== Homo sapiens RNA-binding motif protein, X-linked-like-3 (RBMXL3) [Q8N7X1] ==

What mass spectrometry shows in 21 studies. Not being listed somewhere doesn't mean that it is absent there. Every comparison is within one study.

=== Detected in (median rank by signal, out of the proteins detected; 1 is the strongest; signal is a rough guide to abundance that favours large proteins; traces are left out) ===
- air-liquid interface bronchial epithelial cultures (Homo sapiens with Rhinovirus C)	no. 370 of 1900 (1 study)
- chorionic villi	no. 480 of 1500 (1 study)
- decidua	no. 610 of 1900 (1 study)
- testis	no. 700 of 2000 (1 study)
- MO3.13 cells	no. 700 of 1700 (1 study)
- saliva	no. 550 of 1000 (1 study)
- C-33 A cells	no. 640 of 1400 (1 study)
- KCNR cells	no. 1700 of 8700 (1 study)
- MAST109 cells	no. 1800 of 8700 (1 study)
- SiHa cells	no. 770 of 1400 (1 study)
- Mast97 cells	no. 1900 of 8700 (1 study)
- hCMEC/D3 cells	no. 1200 of 3200 (1 study)
- ACH-3P cells	no. 1500 of 2600 (1 study)
- T cells	no. 2300 of 4400 (1 study)
- fibroblasts (Homo sapiens with Human betaherpesvirus 5)	no. 2900 of 6900 (1 study)
- differentiated neural progenitor cells	no. 2800 of 5900 (1 study)
- HaCaT cells (Homo sapiens with Human alphaherpesvirus 1)	no. 3000 of 5800 (1 study)
- HaCaT cells	no. 3100 of 5800 (1 study)
- fibroblasts	no. 3600 of 6800 (1 study)
- skeletal muscle	no. 3300 of 5100 (1 study)
- fibroblasts (Homo sapiens with Murine respirovirus)	no. 5000 of 7300 (1 study)

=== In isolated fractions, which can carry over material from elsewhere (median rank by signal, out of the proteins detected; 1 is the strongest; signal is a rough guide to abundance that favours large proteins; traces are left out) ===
- K562 cells, lysosomal insoluble fraction	no. 670 of 3600 (1 study)

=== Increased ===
- 500 nM decitabine vs untreated, in human SKOV3-IP1 ovarian cancer cells: quantified only in decitabine (n=3)
- Sertoli cell only syndrome vs obstructive azoospermia with normal spermatogenesis, in formalin-fixed paraffin-embedded testis biopsies from men with azoospermia: 2.1× (n=9)

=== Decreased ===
- MYLIP knockdown vs non-targeting control, in lysosomes isolated by Lyso-IP from human K562 CRISPRi cells (total lysosomal extract): 1.7× (n=3)
- ATP6V1E1 knockdown vs non-targeting control, in lysosomes isolated by Lyso-IP from human K562 CRISPRi cells (total lysosomal extract): 2.5× (n=3)

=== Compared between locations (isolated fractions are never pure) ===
- blood vessels vs alveoli, in laser-microdissected formalin-fixed paraffin-embedded lung sections from people with idiopathic pulmonary fibrosis: 1.8× lower (n=3)

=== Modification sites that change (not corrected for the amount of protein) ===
- S117 phosphorylation (Q8N7X1): 4 days vs 0 min of differentiation, in human pluripotent stem cells differentiating into cerebral organoids: 1.6× lower (n=4)
- S117 phosphorylation (Q8N7X1): 8 days vs 0 min of differentiation, in human pluripotent stem cells differentiating into cerebral organoids: 1.5× lower (n=4)
- S58 phosphorylation (Q8N7X1): DYRK1A(WT)-SFB overexpression vs parental, in human RPE-1 retinal pigment epithelial cells: 1.7× lower (n=4)
- S58 phosphorylation (Q8N7X1): kinase-dead DYRK1A(K188R)-SFB vs wild-type DYRK1A-SFB overexpression, in human RPE-1 retinal pigment epithelial cells: 1.7× higher (n=4)